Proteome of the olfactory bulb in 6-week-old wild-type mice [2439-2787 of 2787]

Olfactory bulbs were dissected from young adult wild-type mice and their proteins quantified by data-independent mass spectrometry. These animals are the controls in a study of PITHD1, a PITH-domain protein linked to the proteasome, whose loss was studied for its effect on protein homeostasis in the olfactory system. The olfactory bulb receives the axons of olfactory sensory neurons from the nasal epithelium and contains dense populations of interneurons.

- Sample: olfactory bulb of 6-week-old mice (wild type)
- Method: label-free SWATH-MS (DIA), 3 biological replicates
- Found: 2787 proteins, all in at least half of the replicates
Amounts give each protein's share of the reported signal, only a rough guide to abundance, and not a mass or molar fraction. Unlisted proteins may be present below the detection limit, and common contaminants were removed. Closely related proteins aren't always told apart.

- Plcb3 | 20 ppm
- Slc6a9 | 20 ppm
- Tubb1 | 20 ppm
- Ggps1 | 20 ppm
- Gmppa | 20 ppm
- Kif3b | 20 ppm
- Gpx3 | 20 ppm
- Lrrc40 | 20 ppm
- Mtx3 | 20 ppm
- Ppip5k1 | 19 ppm
- Serpinb9 | 19 ppm
- Inpp5a | 19 ppm
- Slk | 19 ppm
- Mb21d2 | 19 ppm
- Ift140 | 19 ppm
- Ap3m1 | 19 ppm
- Atp2b2 | 19 ppm
- Mlycd | 19 ppm
- Vps37c | 19 ppm
- Cdk14 | 19 ppm
- Rapgef4 | 19 ppm
- Smc1a | 19 ppm
- Gfus | 19 ppm
- Mcfd2 | 19 ppm
- Fkbp5 | 19 ppm
- Tbce | 19 ppm
- Map7d2 | 19 ppm
- Lingo1 | 19 ppm
- Denr | 19 ppm
- Orm1 | 19 ppm
- Rph3a | 19 ppm
- Kcmf1 | 19 ppm
- Ppp1r1b | 19 ppm
- Fry | 19 ppm
- Cnksr2 | 19 ppm
- Tceal6 | 18 ppm
- Fkbp15 | 18 ppm
- Tfrc | 18 ppm
- Ak5 | 18 ppm
- Cstf2 | 18 ppm
- Emd | 18 ppm
- Grsf1 | 18 ppm
- Yes1 | 18 ppm
- Bcr | 18 ppm
- Htatip2 | 18 ppm
- Necab1 | 18 ppm
- Mvp | 18 ppm
- Rab3ip | 18 ppm
- Hsdl1 | 18 ppm
- Abce1 | 18 ppm
- Trarg1 | 18 ppm
- Afg1l | 18 ppm
- Trappc8 | 18 ppm
- Bcs1l | 18 ppm
- Phaf1 | 18 ppm
- Mavs | 18 ppm
- Mrps9 | 18 ppm
- Luc7l3 | 18 ppm
- Grm2 | 18 ppm
- Sqstm1 | 18 ppm
- Fyn | 18 ppm
- Zc3h4 | 18 ppm
- 2310061I04Rik | 18 ppm
- Serpinf1 | 18 ppm
- 2410002F23Rik | 17 ppm
- Dcun1d1 | 17 ppm
- Dguok | 17 ppm
- Kcnd2 | 17 ppm
- Slc25a35 | 17 ppm
- Ppp4c | 17 ppm
- Zer1 | 17 ppm
- Pde4b | 17 ppm
- Get4 | 17 ppm
- Zranb2 | 17 ppm
- Prrt2 | 17 ppm
- Tia1 | 17 ppm
- Dus3l | 17 ppm
- Ybx1 | 17 ppm
- Sec14l1 | 17 ppm
- Mrps31 | 17 ppm
- Vps37b | 17 ppm
- Cdc42bpa | 17 ppm
- Golph3 | 17 ppm
- Washc2 | 17 ppm
- Rtn4ip1 | 17 ppm
- Exoc3 | 17 ppm
- Bcas2 | 17 ppm
- Mink1 | 17 ppm
- Hdac5 | 17 ppm
- Ago2 | 17 ppm
- Polr2c | 17 ppm
- Eno3 | 16 ppm
- Dnajb2 | 16 ppm
- Cab39l | 16 ppm
- C1qb | 16 ppm
- 5730455P16Rik | 16 ppm
- Col4a2 | 16 ppm
- Kif3a | 16 ppm
- Fsd1 | 16 ppm
- Erc1 | 16 ppm
- Bzw2 | 16 ppm
- Zyx | 16 ppm
- Gabbr1 | 16 ppm
- Stum | 16 ppm
- Agpat5 | 16 ppm
- Arfgef2 | 16 ppm
- Sf3b4 | 16 ppm
- Dis3l2 | 16 ppm
- Ccdc88a | 16 ppm
- Bbs1 | 16 ppm
- Ubash3b | 16 ppm
- Mpdu1 | 16 ppm
- Mcat | 16 ppm
- Ogfr | 16 ppm
- Umps | 16 ppm
- Rgs10 | 16 ppm
- Eif5b | 16 ppm
- Rasgrf1 | 16 ppm
- Tubgcp2 | 16 ppm
- Armt1 | 16 ppm
- Eif2a | 16 ppm
- Brinp2 | 16 ppm
- Acan | 16 ppm
- Efr3b | 16 ppm
- Ralgapa1 | 16 ppm
- Erbin | 15 ppm
- Rpl28 | 15 ppm
- Atl2 | 15 ppm
- Etl4 | 15 ppm
- Akap10 | 15 ppm
- Ubr3 | 15 ppm
- Ankrd28 | 15 ppm
- Stxbp3 | 15 ppm
- Tbc1d5 | 15 ppm
- Pkn1 | 15 ppm
- Dnal1 | 15 ppm
- Ampd3 | 15 ppm
- Vps41 | 15 ppm
- Vps53 | 15 ppm
- Tomm34 | 15 ppm
- Stt3b | 15 ppm
- Ccdc51 | 15 ppm
- Oplah | 15 ppm
- Fryl | 15 ppm
- Tfam | 15 ppm
- Map2k6 | 15 ppm
- Taok1 | 15 ppm
- Mrrf | 15 ppm
- Atat1 | 15 ppm
- Smarcd1 | 15 ppm
- Fam241b | 15 ppm
- Sik3 | 15 ppm
- Nmt2 | 15 ppm
- Bbs2 | 15 ppm
- Eef1akmt2 | 15 ppm
- Alyref | 15 ppm
- Rps6ka5 | 15 ppm
- Mtrex | 15 ppm
- Rpp25 | 14 ppm
- Plxna1 | 14 ppm
- Srp19 | 14 ppm
- Fam184a | 14 ppm
- Rsf1 | 14 ppm
- Ppp1r2 | 14 ppm
- Chmp7 | 14 ppm
- Ipo11 | 14 ppm
- Atrx | 14 ppm
- Mvb12b | 14 ppm
- Gba2 | 14 ppm
- Ighg2b | 14 ppm
- Igsf3 | 14 ppm
- Tpm2 | 14 ppm
- Fmod | 14 ppm
- Pon2 | 14 ppm
- Nubpl | 14 ppm
- Myadm | 14 ppm
- Cdc16 | 13 ppm
- Lgals1 | 13 ppm
- Psmg1 | 13 ppm
- Samhd1 | 13 ppm
- Ago1 | 13 ppm
- Pgap1 | 13 ppm
- Cnot3 | 13 ppm
- Arfgef3 | 13 ppm
- Cd200 | 13 ppm
- Tbc1d15 | 13 ppm
- Dnmt3a | 13 ppm
- Lama5 | 13 ppm
- Itih4 | 13 ppm
- Itm2b | 13 ppm
- Hdhd5 | 13 ppm
- Gatad2b | 13 ppm
- Ube2e3 | 13 ppm
- Npl | 13 ppm
- Anxa1 | 13 ppm
- Itm2c | 13 ppm
- Scrn2 | 13 ppm
- Prps2 | 13 ppm
- Dcakd | 13 ppm
- Kalrn | 13 ppm
- Smarcb1 | 13 ppm
- Rbbp5 | 13 ppm
- Ktn1 | 13 ppm
- Nup107 | 13 ppm
- Slc25a20 | 13 ppm
- Bcas3 | 13 ppm
- Aspn | 12 ppm
- Ranbp9 | 12 ppm
- Syap1 | 12 ppm
- Cul9 | 12 ppm
- Alpl | 12 ppm
- Tars2 | 12 ppm
- Ehbp1 | 12 ppm
- Slc4a8 | 12 ppm
- Brsk1 | 12 ppm
- Kif13b | 12 ppm
- Plcd1 | 12 ppm
- Dcaf8 | 12 ppm
- Fxr2 | 12 ppm
- Astn2 | 12 ppm
- Zfp428 | 12 ppm
- Grik2 | 12 ppm
- Apbb1 | 12 ppm
- Ablim1 | 12 ppm
- Commd3 | 12 ppm
- Fmn2 | 12 ppm
- Amdhd2 | 12 ppm
- Ythdc1 | 12 ppm
- Rpl19 | 12 ppm
- Supt6h | 12 ppm
- Abraxas2 | 12 ppm
- Btbd8 | 12 ppm
- Gria4 | 12 ppm
- Rab24 | 12 ppm
- Rab23 | 11 ppm
- Glipr2 | 11 ppm
- Tbc1d10b | 11 ppm
- Dnajc13 | 11 ppm
- C4b | 11 ppm
- Rpl18a | 11 ppm
- Kpna6 | 11 ppm
- Asap1 | 11 ppm
- Lrg1 | 11 ppm
- Lima1 | 11 ppm
- Qrsl1 | 11 ppm
- Cdc42ep4 | 11 ppm
- Aspscr1 | 11 ppm
- Skic3 | 11 ppm
- Snx16 | 11 ppm
- Surf4 | 11 ppm
- Fam120c | 11 ppm
- Dkc1 | 11 ppm
- Hecw2 | 11 ppm
- Nudcd2 | 11 ppm
- Cdc5l | 11 ppm
- Lmcd1 | 11 ppm
- Fmnl2 | 11 ppm
- Slc1a2 | 10 ppm
- Usp8 | 10 ppm
- Polr2b | 10 ppm
- Hax1 | 10 ppm
- Syne1 | 10 ppm
- Ptpro | 10 ppm
- Ift122 | 10 ppm
- Acap2 | 10 ppm
- Mybbp1a | 10 ppm
- Ube3b | 9.9 ppm
- Prkra | 9.9 ppm
- Slc25a51 | 9.9 ppm
- Dnajb1 | 9.9 ppm
- Cherp | 9.9 ppm
- Nup133 | 9.8 ppm
- Stat3 | 9.8 ppm
- Lama2 | 9.8 ppm
- Irf2bp1 | 9.7 ppm
- Sh2b1 | 9.6 ppm
- Hmbs | 9.6 ppm
- Snw1 | 9.6 ppm
- Polr2a | 9.6 ppm
- Sec24a | 9.5 ppm
- Pacsin3 | 9.4 ppm
- Sestd1 | 9.3 ppm
- Stt3a | 9.2 ppm
- Lrrc7 | 9.2 ppm
- Ank3 | 9.1 ppm
- Ate1 | 9.1 ppm
- Vps37a | 9 ppm
- Vwa1 | 9 ppm
- Tra2b | 9 ppm
- Yjefn3 | 9 ppm
- Tanc2 | 9 ppm
- Gabra3 | 8.9 ppm
- Gabbr2 | 8.9 ppm
- Chid1 | 8.8 ppm
- Apc | 8.7 ppm
- Prrc2c | 8.6 ppm
- Adnp | 8.6 ppm
- Mtss2 | 8.6 ppm
- Irgm1 | 8.5 ppm
- Skic2 | 8.4 ppm
- Xrn2 | 8.3 ppm
- Cradd | 8.3 ppm
- Smarca5 | 8.3 ppm
- Slc30a1 | 8.2 ppm
- Rasal1 | 8.2 ppm
- Arid1a | 8.2 ppm
- C1qtnf4 | 8.1 ppm
- Dync2h1 | 8.1 ppm
- Mark2 | 8.1 ppm
- Tomm40l | 7.9 ppm
- Cmtr1 | 7.9 ppm
- Usp24 | 7.8 ppm
- Snrnp70 | 7.7 ppm
- Parp1 | 7.5 ppm
- Adcy8 | 7.3 ppm
- Fip1l1 | 7.3 ppm
- Nup210 | 7.3 ppm
- Trip12 | 7.2 ppm
- Cacng8 | 7.1 ppm
- Zcchc8 | 6.9 ppm
- Cavin2 | 6.8 ppm
- Anxa4 | 6.7 ppm
- Mfap1b | 6.6 ppm
- Poldip3 | 6.6 ppm
- Nelfb | 6.6 ppm
- Lancl3 | 6.5 ppm
- Sart1 | 6.4 ppm
- Aacs | 6.3 ppm
- Mia2 | 6.3 ppm
- Atg16l1 | 6.2 ppm
- Ngp | 6.2 ppm
- Ccar1 | 5.9 ppm
- Stx4 | 5.8 ppm
- Naprt | 5.6 ppm
- Rtp2 | 5.5 ppm
- Ctif | 4.8 ppm
- Saal1 | 4.7 ppm
- Ddrgk1 | 4.7 ppm
- Mta2 | 4.5 ppm
- Cdkn2aip | 4.2 ppm
- Tsc2 | 4.2 ppm
- Dop1b | 4.1 ppm
- Rbm26 | 4.1 ppm
- Bin2 | 4 ppm
- Ints4 | 3.3 ppm
- Naa30 | 2.7 ppm
- Ly6h | 2.6 ppm
- Snrk | 2.3 ppm
- Adcy2 | 2.3 ppm